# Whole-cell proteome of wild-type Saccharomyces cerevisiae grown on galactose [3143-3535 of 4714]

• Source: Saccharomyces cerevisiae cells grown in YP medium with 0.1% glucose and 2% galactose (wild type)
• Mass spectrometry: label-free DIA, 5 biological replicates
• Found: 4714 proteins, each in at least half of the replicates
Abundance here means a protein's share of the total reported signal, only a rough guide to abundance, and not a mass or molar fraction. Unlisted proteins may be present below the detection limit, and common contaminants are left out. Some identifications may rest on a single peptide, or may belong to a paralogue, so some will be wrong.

3143. TAF2 Transcription initiation factor TFIID subunit 2 [18 ppm]
3144. INP51 Phosphatidylinositol 4,5-bisphosphate 5-phosphatase INP51 [18 ppm]
3145. YOR097C Uncharacterized protein YOR097C [18 ppm]
3146. TAT2 Tryptophan permease [18 ppm]
3147. FIN1 Filament protein FIN1 [18 ppm]
3148. MTR2 mRNA transport regulator MTR2 [18 ppm]
3149. LUC7 Protein LUC7 [18 ppm]
3150. FUI1 Uridine permease [18 ppm]
3151. TGL2 Triacylglycerol lipase 2 [18 ppm]
3152. PDE1 3',5'-cyclic-nucleotide phosphodiesterase 1 [18 ppm]
3153. TMA23 Protein TMA23 [18 ppm]
3154. QRI7 tRNA N6-adenosine threonylcarbamoyltransferase, mitochondrial [18 ppm]
3155. RKM2 Ribosomal lysine N-methyltransferase 2 [18 ppm]
3156. TAH11 Cell division cycle protein CDT1 [18 ppm]
3157. YDR239C Uncharacterized protein YDR239C [18 ppm]
3158. GAB1 GPI transamidase component GAB1 [18 ppm]
3159. FCF1 rRNA-processing protein FCF1 [18 ppm]
3160. MMT2 Mitochondrial metal transporter 2 [18 ppm]
3161. TRE1 Uncharacterized protein TRE1 [18 ppm]
3162. FTH1 Iron transporter FTH1 [18 ppm]
3163. VNX1 Low affinity vacuolar monovalent cation/H(+) antiporter [18 ppm]
3164. SNF5 SWI/SNF chromatin-remodeling complex subunit SNF5 [18 ppm]
3165. ECT1 Ethanolamine-phosphate cytidylyltransferase [18 ppm]
3166. TRM11 tRNA (guanine(10)-N(2))-methyltransferase [18 ppm]
3167. VPS52 Vacuolar protein sorting-associated protein 52 [18 ppm]
3168. CBK1 Serine/threonine-protein kinase CBK1 [18 ppm]
3169. ATP19 ATP synthase subunit K, mitochondrial [18 ppm]
3170. BUD2 Inhibitory regulator protein BUD2/CLA2 [18 ppm]
3171. RIB2 Bifunctional protein RIB2 [18 ppm]
3172. PEX17 Peroxisomal membrane protein PEX17 [18 ppm]
3173. INP54 Phosphatidylinositol 4,5-bisphosphate 5-phosphatase INP54 [18 ppm]
3174. CRT10 Protein CRT10 [18 ppm]
3175. STE13 Dipeptidyl aminopeptidase A [18 ppm]
3176. BUD32 EKC/KEOPS complex subunit BUD32 [18 ppm]
3177. NAT5 N-alpha-acetyltransferase NAT5 [18 ppm]
3178. COG1 Conserved oligomeric Golgi complex subunit 1 [18 ppm]
3179. MTW1 Kinetochore-associated protein MTW1 [18 ppm]
3180. MSE1 Glutamate--tRNA ligase, mitochondrial [18 ppm]
3181. FOB1 DNA replication fork-blocking protein FOB1 [18 ppm]
3182. AAD16 Putative aryl-alcohol dehydrogenase AAD16 [18 ppm]
3183. ATG18 Autophagy-related protein 18 [18 ppm]
3184. BUR2 Protein BUR2 [18 ppm]
3185. DHR2 Probable ATP-dependent RNA helicase DHR2 [18 ppm]
3186. DIA1 Protein DIA1 [18 ppm]
3187. ATG26 Sterol 3-beta-glucosyltransferase [18 ppm]
3188. CUL3 Cullin-3 [18 ppm]
3189. BAP3 Valine amino-acid permease [18 ppm]
3190. SKT5 Chitin synthase regulator SKT5 [18 ppm]
3191. YAP1 AP-1-like transcription factor YAP1 [18 ppm]
3192. YIL161W Uncharacterized protein YIL161W [18 ppm]
3193. VPS36 Vacuolar protein-sorting-associated protein 36 [18 ppm]
3194. OPI1 Transcriptional repressor OPI1 [18 ppm]
3195. UBP5 Ubiquitin carboxyl-terminal hydrolase 5 [18 ppm]
3196. PEX19 Peroxisomal membrane protein import receptor PEX19 [18 ppm]
3197. SLM4 Protein SLM4 [18 ppm]
3198. CPD1 2',3'-cyclic-nucleotide 3'-phosphodiesterase [18 ppm]
3199. JLP2 Protein JLP2 [18 ppm]
3200. UFO1 Ubiquitin ligase complex F-box protein UFO1 [18 ppm]
3201. COG3 Conserved oligomeric Golgi complex subunit 3 [18 ppm]
3202. HFI1 SAGA complex subunit HFI1 [18 ppm]
3203. CSN12 Cop9 signalosome complex subunit 12 [18 ppm]
3204. SYF2 Pre-mRNA-splicing factor SYF2 [18 ppm]
3205. PAH1 Phosphatidic acid phosphohydrolase 1 [18 ppm]
3206. ASI1 ERAD-associated E3 ubiquitin-protein ligase ASI1 [18 ppm]
3207. YER079W Uncharacterized protein YER079W [18 ppm]
3208. CTK3 CTD kinase subunit gamma [18 ppm]
3209. VPS54 Vacuolar protein sorting-associated protein 54 [18 ppm]
3210. MOT1 TATA-binding protein-associated factor MOT1 [18 ppm]
3211. YAF9 Protein AF-9 homolog [18 ppm]
3212. SIR4 Regulatory protein SIR4 [18 ppm]
3213. HRT3 F-box protein HRT3 [18 ppm]
3214. ANR2 Uncharacterized protein ANR2 [18 ppm]
3215. HRD3 ERAD-associated E3 ubiquitin-protein ligase component HRD3 [18 ppm]
3216. MTR3 Exosome complex component MTR3 [18 ppm]
3217. CTM1 Cytochrome c lysine N-methyltransferase 1 [18 ppm]
3218. TIM10 Mitochondrial import inner membrane translocase subunit TIM10 [17 ppm]
3219. IWR1 RNA polymerase II nuclear localization protein IWR1 [17 ppm]
3220. GEF1 Anion/proton exchange transporter GEF1 [17 ppm]
3221. ASK10/RGC1 Activator of SKN7 protein 10 [17 ppm]
3222. YBR071W Uncharacterized protein YBR071W [17 ppm]
3223. MED7 Mediator of RNA polymerase II transcription subunit 7 [17 ppm]
3224. MEF2 Ribosome-releasing factor 2, mitochondrial [17 ppm]
3225. FMS1 Polyamine oxidase FMS1 [17 ppm]
3226. YJR149W Putative nitronate monooxygenase [17 ppm]
3227. YSY6 Protein YSY6 [17 ppm]
3228. YML082W Putative cystathionine gamma-synthase YML082W [17 ppm]
3229. KRE28 Outer kinetochore KNL1 complex subunit KRE28 [17 ppm]
3230. TFB4 General transcription and DNA repair factor IIH subunit TFB4 [17 ppm]
3231. PRP8 Pre-mRNA-splicing factor 8 [17 ppm]
3232. VHR1 Transcription factor VHR1 [17 ppm]
3233. CTK2 CTD kinase subunit beta [17 ppm]
3234. YLF2 Obg-like ATPase homolog [17 ppm]
3235. MCD1 Sister chromatid cohesion protein 1 [17 ppm]
3236. SAL1 Truncated non-functional calcium-binding mitochondrial carrier SAL1-1 [17 ppm]
3237. PSH1 RING finger protein PSH1 [17 ppm]
3238. RMD5 E3 ubiquitin-protein ligase RMD5 [17 ppm]
3239. SOK1 Protein SOK1 [17 ppm]
3240. SEC2 Rab guanine nucleotide exchange factor SEC2 [17 ppm]
3241. SUV3 ATP-dependent RNA helicase SUV3, mitochondrial [17 ppm]
3242. MIF2 Inner kinetochore subunit MIF2 [17 ppm]
3243. MPS3 Spindle pole body assembly component MPS3 [17 ppm]
3244. FUN26 Nucleoside transporter FUN26 [17 ppm]
3245. RRD2 Serine/threonine-protein phosphatase 2A activator 2 [17 ppm]
3246. IML1 Vacuolar membrane-associated protein IML1 [17 ppm]
3247. PKP1 [Pyruvate dehydrogenase (acetyl-transferring)] kinase 1, mitochondrial [17 ppm]
3248. IOC4 ISWI one complex protein 4 [17 ppm]
3249. YKL018C-A Uncharacterized protein YKL018C-A [17 ppm]
3250. SIZ1 E3 SUMO-protein ligase SIZ1 [17 ppm]
3251. PSD2 Phosphatidylserine decarboxylase proenzyme 2 [17 ppm]
3252. STB1 Protein STB1 [17 ppm]
3253. PDC2 Protein PDC2 [17 ppm]
3254. COX10 Protoheme IX farnesyltransferase, mitochondrial [17 ppm]
3255. MED1 Mediator of RNA polymerase II transcription subunit 1 [17 ppm]
3256. DFG16 Protein DFG16 [17 ppm]
3257. DNF3 Probable phospholipid-transporting ATPase DNF3 [17 ppm]
3258. YNR048W Phospholipid-transporting ATPase accessory subunit CRF1 [17 ppm]
3259. LSM8 LSM2-LSM8 complex subunit LSM8 [17 ppm]
3260. YDR514C Uncharacterized protein YDR514C [17 ppm]
3261. YHR138C Uncharacterized protein YHR138C [17 ppm]
3262. GLE1 mRNA export factor GLE1 [17 ppm]
3263. KTR7 Probable mannosyltransferase KTR7 [17 ppm]
3264. TRS130 Trafficking protein particle complex II-specific subunit 130 [17 ppm]
3265. MMT1 Mitochondrial metal transporter 1 [17 ppm]
3266. ISU1 Iron sulfur cluster assembly protein 1, mitochondrial [17 ppm]
3267. YAP1801 Clathrin coat assembly protein AP180A [17 ppm]
3268. CTK1 CTD kinase subunit alpha [17 ppm]
3269. OSW7 Outer spore wall protein 7 [17 ppm]
3270. MRPL50 Large ribosomal subunit protein bL9m [17 ppm]
3271. CIT3 Citrate synthase 3, mitochondrial [17 ppm]
3272. PHO90 Low-affinity phosphate transporter PHO90 [17 ppm]
3273. MET31 Transcriptional regulator MET31 [17 ppm]
3274. SKO1 CRE-binding bZIP protein SKO1 [17 ppm]
3275. RNH70 RNA exonuclease 1 [17 ppm]
3276. SMX3 Small nuclear ribonucleoprotein F [17 ppm]
3277. EMP46 Protein EMP46 [17 ppm]
3278. PFS2 Polyadenylation factor subunit 2 [17 ppm]
3279. ARG82 Inositol polyphosphate multikinase [17 ppm]
3280. RGT1 Glucose transport transcription regulator RGT1 [17 ppm]
3281. CCM1 Mitochondrial 15S rRNA processing factor CCM1 [17 ppm]
3282. ARK1 Actin-regulating kinase 1 [17 ppm]
3283. YCS4 Condensin complex subunit 1 [17 ppm]
3284. SNF2 Transcription regulatory protein SNF2 [17 ppm]
3285. YKL187C Uncharacterized protein YKL187C [17 ppm]
3286. YIL055C Uncharacterized protein YIL055C [17 ppm]
3287. DUS4 tRNA-dihydrouridine(20a/20b) synthase [NAD(P)+] [17 ppm]
3288. SPS19 Peroxisomal 2,4-dienoyl-CoA reductase SPS19 [(3E)-enoyl-CoA-producing] [17 ppm]
3289. HUL5 E3 ubiquitin-protein ligase HUL5 [17 ppm]
3290. TDA1 Serine/threonine-protein kinase TDA1 [17 ppm]
3291. BRN1 Condensin complex subunit 2 [17 ppm]
3292. YDR262W FAS1 domain-containing protein YDR262W [17 ppm]
3293. PPN2 Zinc-dependent endopolyphosphatase [17 ppm]
3294. KIN3 Serine/threonine-protein kinase KIN3 [17 ppm]
3295. DGA1 Diacylglycerol O-acyltransferase 1 [17 ppm]
3296. RTG3 Retrograde regulation protein 3 [17 ppm]
3297. PHO87 Inorganic phosphate transporter PHO87 [17 ppm]
3298. DPH6 Diphthine--ammonia ligase [17 ppm]
3299. MPC1 Mitochondrial pyruvate carrier 1 [17 ppm]
3300. REF2 RNA end formation protein 2 [16 ppm, seen in 3 of 5]
3301. PRP39 Pre-mRNA-processing factor 39 [16 ppm]
3302. VRP1 Verprolin [16 ppm]
3303. YNL050C Uncharacterized protein YNL050C [16 ppm]
3304. SMC4 Structural maintenance of chromosomes protein 4 [16 ppm]
3305. ELM1 Serine/threonine-protein kinase ELM1 [16 ppm]
3306. POP7 Ribonucleases P/MRP protein subunit POP7 [16 ppm]
3307. STE6 Alpha-factor-transporting ATPase [16 ppm]
3308. BMT5 25S rRNA (uridine(2634)-N(3))-methyltransferase [16 ppm]
3309. PRP40 Pre-mRNA-processing protein PRP40 [16 ppm]
3310. ATE1 Arginyl-tRNA--protein transferase 1 [16 ppm]
3311. FEX1 Fluoride export protein 1 [16 ppm]
3312. TOD6 Transcriptional regulatory protein TOD6 [16 ppm]
3313. FPS1 Glycerol uptake/efflux facilitator protein [16 ppm]
3314. TY1B-A/TY1B-DR1/TY1B-DR4/… Truncated transposon Ty1-A Gag-Pol polyprotein [16 ppm]
3315. MTQ1 Mitochondrial MRF1 N(5)-glutamine methyltransferase MTQ1 [16 ppm]
3316. ALG7 UDP-N-acetylglucosamine--dolichyl-phosphate N-acetylglucosaminephosphotransferase [16 ppm]
3317. AIM25 Altered inheritance rate of mitochondria protein 25 [16 ppm]
3318. GRC3 Polynucleotide 5'-hydroxyl-kinase GRC3 [16 ppm]
3319. RIM8 pH-response regulator protein palF/RIM8 [16 ppm]
3320. RIO1 Serine/threonine-protein kinase RIO1 [16 ppm]
3321. RGP1 Guanine nucleotide exchange factor subunit RGP1 [16 ppm]
3322. BUB3 Spindle assembly checkpoint protein BUB3 [16 ppm]
3323. SRX1 Sulfiredoxin [16 ppm]
3324. RPH1 DNA damage-responsive transcriptional repressor RPH1 [16 ppm]
3325. SPC97 Spindle pole body component SPC97 [16 ppm]
3326. YBP2 YAP1-binding protein 2 [16 ppm]
3327. AIM32 Altered inheritance of mitochondria protein 32 [16 ppm]
3328. BRF1 Transcription factor IIIB 70 kDa subunit [16 ppm]
3329. ATG22 Autophagy-related protein 22 [16 ppm]
3330. ADA2 SAGA complex subunit ADA2 [16 ppm]
3331. RAD3 General transcription and DNA repair factor IIH helicase subunit XPD/RAD3 [16 ppm]
3332. GLN3 Nitrogen regulatory protein GLN3 [16 ppm]
3333. MDM36 Mitochondrial distribution and morphology protein 36 [16 ppm]
3334. CWC2 Pre-mRNA-splicing factor CWC2 [16 ppm]
3335. RGA2 Rho-type GTPase-activating protein 2 [16 ppm]
3336. RLF2 Chromatin assembly factor 1 subunit A [16 ppm]
3337. SPT2 Protein SPT2 [16 ppm]
3338. BER1 SRR1-like protein BER1 [16 ppm]
3339. YUH1 Ubiquitin carboxyl-terminal hydrolase YUH1 [16 ppm]
3340. VID22 Vacuolar import and degradation protein 22 [16 ppm]
3341. CUS2 Cold sensitive U2 snRNA suppressor 2 [16 ppm]
3342. PKR1 V-type ATPase assembly factor PKR1 [16 ppm]
3343. TIP20 Protein transport protein TIP20 [16 ppm]
3344. ECM19 Protein ECM19 [16 ppm]
3345. TEM1 Protein TEM1 [16 ppm]
3346. GUP1 Membrane-bound O-acyltransferase GUP1 [16 ppm]
3347. PXP1 2-hydroxyacyl-CoA lyase [16 ppm]
3348. PCP1 Rhomboid protein 1, mitochondrial [16 ppm]
3349. CAK1 Serine/threonine-protein kinase CAK1 [16 ppm]
3350. GPC1 Glycerophosphocholine acyltransferase 1 [16 ppm]
3351. SNX41 Sorting nexin-41 [16 ppm]
3352. GPI12 N-acetylglucosaminyl-phosphatidylinositol de-N-acetylase [16 ppm]
3353. HER1 HMG2-induced ER-remodeling protein 1 [16 ppm]
3354. CNM67 Chaotic nuclear migration protein 67 [16 ppm]
3355. COX5B Cytochrome c oxidase subunit 5B, mitochondrial [16 ppm]
3356. UFE1 Syntaxin UFE1 [16 ppm]
3357. YBR220C Uncharacterized membrane protein YBR220C [16 ppm]
3358. OST6 Dolichyl-diphosphooligosaccharide--protein glycosyltransferase subunit OST6 [16 ppm]
3359. NTG1 Endonuclease III homolog 1 [16 ppm]
3360. PIN2 [PSI+] induction protein 2 [16 ppm]
3361. MDM10 Mitochondrial distribution and morphology protein 10 [16 ppm]
3362. YGR122W Uncharacterized protein YGR122W [16 ppm]
3363. SAP1 Protein SAP1 [16 ppm]
3364. ACE2 Metallothionein expression activator [16 ppm]
3365. RIM4 Meiotic activator RIM4 [16 ppm]
3366. UIP4 ULP1-interacting protein 4 [16 ppm]
3367. DSS1 Exoribonuclease II, mitochondrial [16 ppm]
3368. MDM35 Mitochondrial distribution and morphology protein 35 [16 ppm]
3369. SDH7 Succinate dehydrogenase assembly factor 3, mitochondrial [16 ppm]
3370. YDR132C Uncharacterized protein YDR132C [16 ppm]
3371. PDC6 Pyruvate decarboxylase isozyme 3 [16 ppm]
3372. GID7 GID complex subunit 7 [16 ppm]
3373. EDC1 Enhancer of mRNA-decapping protein 1 [16 ppm]
3374. PET18 Protein PET18 [16 ppm]
3375. SEF1 Putative transcription factor SEF1 [16 ppm]
3376. HRT1 RING-box protein HRT1 [16 ppm]
3377. TDP1 Tyrosyl-DNA phosphodiesterase 1 [16 ppm]
3378. RBS1 RNA-binding suppressor of PAS kinase protein 1 [16 ppm]
3379. STE7 Serine/threonine-protein kinase STE7 [16 ppm]
3380. SNA2 Protein SNA2 [16 ppm]
3381. VPS41 Vacuolar protein sorting-associated protein 41 [16 ppm]
3382. CTF18 Chromosome transmission fidelity protein 18 [16 ppm]
3383. PRP5 Pre-mRNA-processing ATP-dependent RNA helicase PRP5 [16 ppm]
3384. VPS60 Vacuolar protein-sorting-associated protein 60 [16 ppm]
3385. EMI1 Early meiotic induction protein 1 [16 ppm]
3386. RPO26 DNA-directed RNA polymerases I, II, and III subunit RPABC2 [15 ppm]
3387. ROX3 Mediator of RNA polymerase II transcription subunit 19 [15 ppm]
3388. YPR084W Uncharacterized protein YPR084W [15 ppm]
3389. JJJ1 J protein JJJ1 [15 ppm]
3390. YUR1 Probable mannosyltransferase YUR1 [15 ppm]
3391. MAK10 N-alpha-acetyltransferase 35, NatC auxiliary subunit [15 ppm]
3392. SNF6 Transcription regulatory protein SNF6 [15 ppm]
3393. TMN3 Transmembrane 9 superfamily member 3 [15 ppm]
3394. TRS23 Trafficking protein particle complex subunit 23 [15 ppm]
3395. CTS2 Sporulation-specific chitinase 2 [15 ppm]
3396. SEN34 tRNA-splicing endonuclease subunit SEN34 [15 ppm]
3397. YEF1 ATP-NADH kinase YEF1 [15 ppm]
3398. SPO73 Sporulation-specific protein 73 [15 ppm]
3399. MRS4 Mitochondrial RNA-splicing protein MRS4 [15 ppm]
3400. YDR286C Glutaredoxin-like protein YDR286C [15 ppm]
3401. OMA1 Mitochondrial metalloendopeptidase OMA1 [15 ppm]
3402. MNE1 Protein MNE1 [15 ppm]
3403. GPI10 GPI mannosyltransferase 3 [15 ppm]
3404. MRC1 Mediator of replication checkpoint protein 1 [15 ppm]
3405. FIP1 Pre-mRNA polyadenylation factor FIP1 [15 ppm]
3406. MSN2 Zinc finger protein MSN2 [15 ppm]
3407. CBT1 Cytochrome b termination protein 1 [15 ppm]
3408. SED1 Cell wall protein SED1 [15 ppm]
3409. GIS4 Protein GIS4 [15 ppm]
3410. RRT14 Regulator of rDNA transcription protein 14 [15 ppm]
3411. FAR11 Factor arrest protein 11 [15 ppm]
3412. BUD7 Bud site selection protein 7 [15 ppm]
3413. VHS3 Phosphopantothenoylcysteine decarboxylase subunit VHS3 [15 ppm]
3414. AIR2 Protein AIR2 [15 ppm]
3415. PRR1 Serine/threonine-protein kinase PRR1 [15 ppm]
3416. ZIM17 Mitochondrial protein import protein ZIM17 [15 ppm]
3417. YOR022C Probable phospholipase YOR022C, mitochondrial [15 ppm]
3418. VTC5 Vacuole transporter chaperone complex subunit 5 [15 ppm]
3419. MSC2 Probable zinc transporter MSC2 [15 ppm]
3420. DSC3 DSC E3 ubiquitin ligase complex subunit 3 [15 ppm]
3421. SPC29 Spindle pole component 29 [15 ppm]
3422. ASI3 Probable ERAD-associated E3 ubiquitin-protein ligase ASI1 [15 ppm]
3423. MRX10 MIOREX complex component 10 [15 ppm]
3424. CMR1 DNA damage-binding protein CMR1 [15 ppm]
3425. ICT1 1-acylglycerol-3-phosphate O-acyltransferase ICT1 [15 ppm]
3426. TIM13 Mitochondrial import inner membrane translocase subunit TIM13 [15 ppm]
3427. YCR102C/YLR460C Uncharacterized protein YCR102C [15 ppm]
3428. PHD1/SOK2 Putative transcription factor PHD1 [15 ppm]
3429. BOL1 BolA-like protein 1 [15 ppm]
3430. YDR444W Putative lipase YDR444W [15 ppm]
3431. SKG6 Protein SKG6 [15 ppm]
3432. NIS1 Protein NIS1 [15 ppm]
3433. EXG2 Glucan 1,3-beta-glucosidase 2 [15 ppm]
3434. PRP21 Pre-mRNA-splicing factor PRP21 [15 ppm]
3435. SAY1 Steryl acetyl hydrolase 1 [15 ppm]
3436. OCT1 Mitochondrial intermediate peptidase [15 ppm]
3437. DUR1,2 Urea amidolyase [15 ppm]
3438. LAM5 Membrane-anchored lipid-binding protein LAM5 [15 ppm]
3439. ENT4 Epsin-4 [15 ppm]
3440. MUD2 Splicing factor MUD2 [15 ppm]
3441. STE50 Protein STE50 [15 ppm]
3442. TAF1 Transcription initiation factor TFIID subunit 1 [15 ppm]
3443. EOS1 N-glycosylation protein EOS1 [15 ppm]
3444. YHR078W Uncharacterized protein YHR078W [15 ppm]
3445. CTI6 Histone deacetylase complex subunit CTI6 [15 ppm]
3446. KIN4 Serine/threonine-protein kinase KIN4 [15 ppm]
3447. YKL075C Uncharacterized protein YKL075C [15 ppm]
3448. CIN2 Tubulin-specific chaperone C [15 ppm]
3449. HYM1 Protein HYM1 [15 ppm]
3450. PRP46 Pre-mRNA-splicing factor PRP46 [15 ppm]
3451. UME6 Transcriptional regulatory protein UME6 [15 ppm]
3452. RSA1 Ribosome assembly 1 protein [15 ppm]
3453. YER034W Uncharacterized protein YER034W [15 ppm]
3454. BUR6 Negative cofactor 2 complex subunit alpha [15 ppm]
3455. ORC2 Origin recognition complex subunit 2 [15 ppm]
3456. RKM5 Ribosomal lysine N-methyltransferase 5 [15 ppm]
3457. PHR1 Deoxyribodipyrimidine photo-lyase, mitochondrial [15 ppm]
3458. TY1B-NL2 Transposon Ty1-NL2 Gag-Pol polyprotein [15 ppm]
3459. RAD52 DNA repair and recombination protein RAD52 [15 ppm]
3460. RXT3 Transcriptional regulatory protein RXT3 [15 ppm]
3461. SDC1 COMPASS component SDC1 [15 ppm]
3462. YGL159W Uncharacterized protein YGL159W [15 ppm]
3463. BEM4 GTPase-GDP dissociation stimulator BEM4 [15 ppm]
3464. PRP6 Pre-mRNA-splicing factor 6 [15 ppm]
3465. CTO1 Cold tolerance protein 1 [15 ppm]
3466. FUB1 Silencing boundary-establishment protein FUB1 [15 ppm]
3467. ATG3 Autophagy-related protein 3 [15 ppm]
3468. ATG13 Autophagy-related protein 13 [15 ppm]
3469. MLS1 Malate synthase 1 [15 ppm]
3470. THP3 Protein THP3 [15 ppm]
3471. CIA1 Cytosolic iron-sulfur protein assembly protein 1 [15 ppm]
3472. YGR201C Putative elongation factor 1 gamma homolog [15 ppm]
3473. OCA4 Protein OCA4 [15 ppm]
3474. SPC98 Spindle pole body component SPC98 [15 ppm]
3475. LRG1 Rho-GTPase-activating protein LRG1 [15 ppm]
3476. RPC31 DNA-directed RNA polymerase III subunit RPC7 [15 ppm]
3477. TPO5 Polyamine transporter TPO5 [15 ppm]
3478. BNI4 Protein BNI4 [14 ppm]
3479. VPS34 Phosphatidylinositol 3-kinase VPS34 [14 ppm]
3480. PRP22 Pre-mRNA-splicing factor ATP-dependent RNA helicase PRP22 [14 ppm]
3481. RCO1 Transcriptional regulatory protein RCO1 [14 ppm]
3482. TDA11 Topoisomerase I damage affected protein 11 [14 ppm]
3483. SAP30 Transcriptional regulatory protein SAP30 [14 ppm]
3484. PEX15 Peroxisomal membrane protein PEX15 [14 ppm]
3485. LPP1 Lipid phosphate phosphatase 1 [14 ppm]
3486. ATG34 Autophagy-related protein 34 [14 ppm]
3487. YKR078W Uncharacterized protein YKR078W [14 ppm]
3488. IZH1 ADIPOR-like receptor IZH1 [14 ppm]
3489. MMS1 E3 ubiquitin-protein ligase linker protein MMS1 [14 ppm]
3490. PCD1 Peroxisomal coenzyme A diphosphatase 1, peroxisomal [14 ppm]
3491. ATP6 ATP synthase subunit a [14 ppm]
3492. TRM12 tRNA wybutosine-synthesizing protein 2 [14 ppm]
3493. PUF2 mRNA-binding protein PUF2 [14 ppm]
3494. RMD8 Sporulation protein RMD8 [14 ppm]
3495. CNB1 Calcineurin subunit B [14 ppm]
3496. YJL133C-A Uncharacterized protein YJL133C-A [14 ppm]
3497. VSB1 Vacuolar basic amino acid transporter VSB1 [14 ppm]
3498. OPY2 Protein OPY2 [14 ppm]
3499. CTF8 Chromosome transmission fidelity protein 8 [14 ppm]
3500. FOL3 Dihydrofolate synthetase [14 ppm]
3501. INO1 Inositol-3-phosphate synthase [14 ppm]
3502. YEA6 Mitochondrial nicotinamide adenine dinucleotide transporter 2 [14 ppm]
3503. YPL191C Ubiquitin carboxyl-terminal hydrolase MIY1 [14 ppm]
3504. ADH4 Alcohol dehydrogenase 4 [14 ppm]
3505. RAV2 Regulator of V-ATPase in vacuolar membrane protein 2 [14 ppm]
3506. LSB1 LAS seventeen-binding protein 1 [14 ppm]
3507. HOS2 Probable histone deacetylase HOS2 [14 ppm]
3508. AVT3 Vacuolar amino acid transporter 3 [14 ppm]
3509. NPY1 NAD-capped RNA hydrolase NPY1 [14 ppm]
3510. FMP33 Mitochondrial membrane protein FMP33 [14 ppm]
3511. ART10 Arrestin-related trafficking adapter 10 [14 ppm]
3512. HAL9 Halotolerance protein 9 [14 ppm]
3513. VAC7 Vacuolar segregation protein 7 [14 ppm]
3514. HSF1 Heat shock transcription factor [14 ppm]
3515. MET4 Transcriptional activator of sulfur metabolism MET4 [14 ppm]
3516. THI73 Thiamine pathway transporter THI73 [14 ppm]
3517. YLR118C Acyl-protein thioesterase 1 [14 ppm]
3518. NAF1 H/ACA ribonucleoprotein complex non-core subunit NAF1 [14 ppm]
3519. THG1 tRNA(His) guanylyltransferase [14 ppm]
3520. TOM7 Mitochondrial import receptor subunit TOM7 [14 ppm]
3521. SPC105 Outer kinetochore KNL1 complex subunit SPC105 [14 ppm]
3522. GCN2 eIF-2-alpha kinase GCN2 [14 ppm]
3523. CDC45 Cell division control protein 45 [14 ppm]
3524. RRG9 Required for respiratory growth protein 9, mitochondrial [14 ppm]
3525. LDO45 Lipid droplet organization protein LDO45 [14 ppm]
3526. SYC1 Protein SYC1 [14 ppm]
3527. ESBP6 Uncharacterized transporter ESBP6 [14 ppm]
3528. VPS16 Vacuolar protein sorting-associated protein 16 [14 ppm]
3529. POP1 Ribonucleases P/MRP protein subunit POP1 [14 ppm]
3530. MSH1 DNA mismatch repair protein MSH1, mitochondrial [14 ppm]
3531. SAS5 Something about silencing protein 5 [14 ppm]
3532. HOS4 Protein HOS4 [14 ppm]
3533. MSB3 GTPase-activating protein GYP3 [14 ppm]
3534. YPL150W Putative serine/threonine-protein kinase YPL150W [14 ppm]
3535. FAR1 Cyclin-dependent kinase inhibitor FAR1 [14 ppm]